== Proteins co-purifying with GFP-tagged XRNA from heat-shocked Trypanosoma cruzi epimastigotes ==

XRNA is the trypanosome counterpart of XRN1, the 5′-3′ exoribonuclease that degrades mRNAs once their 5′ cap has been removed. Kinetoplastids lack the usual decapping enzyme DCP2 and instead use the ApaH-like phosphatase ALPH1. Here XRNA fused to GFP was captured with anti-GFP nanobody beads from cytoplasmic lysates of heat-shocked Trypanosoma cruzi Dm28c epimastigotes. The comparison is against heat-shocked cells expressing GFP alone.

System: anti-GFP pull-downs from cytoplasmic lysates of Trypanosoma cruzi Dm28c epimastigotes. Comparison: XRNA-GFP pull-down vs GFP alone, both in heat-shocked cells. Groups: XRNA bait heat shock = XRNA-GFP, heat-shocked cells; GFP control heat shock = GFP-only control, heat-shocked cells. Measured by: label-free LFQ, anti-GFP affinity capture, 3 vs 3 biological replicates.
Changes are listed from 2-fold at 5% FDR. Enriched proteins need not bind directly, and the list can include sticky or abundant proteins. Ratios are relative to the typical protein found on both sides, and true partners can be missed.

Of 150 proteins tested, 11 were enriched.

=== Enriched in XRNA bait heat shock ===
- C4B63_8g61 Putative heat shock protein 70 (Hsp70) | 14×, 3/3 agree
- C4B63_2g50 Putative RNA-binding protein | 12×, 3/3 agree
- C4B63_133g58 Putative heat shock protein 70 (Hsp70) | 5.9×, 3/3 agree
- C4B63_54g24 Putative ATP-dependent DEAD/H RNA helicase | 4.7×, 3/3 agree
- C4B63_6g136 Putative heat shock protein 70 (Hsp70) | 2.8×, 3/3 agree

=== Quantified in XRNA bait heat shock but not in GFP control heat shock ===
- C4B63_52g40 Putative immunodominant antigen | 3/3 replicates
- C4B63_46g53 conserved hypothetical protein | 3/3 replicates
- C4B63_49g176 Metallophos domain-containing protein | 3/3 replicates
- C4B63_58g125 NTF2 domain-containing protein | 3/3 replicates
- C4B63_28g131 WW domain-containing protein | 3/3 replicates
- C4B63_113g35 Putative mitogen activated protein kinase | 3/3 replicates

The proteins enriched with XRNA include a metallophosphatase-domain protein, a mitogen-activated protein kinase, a putative RNA-binding protein, a DEAD/H-box helicase and an immunodominant antigen. These domain types match the components of the trypanosome ALPH1–XRNA decapping complex. Several Hsp70 chaperones are also strongly enriched; chaperones often co-purify with tagged baits, particularly after heat stress, so they may not be stable complex members.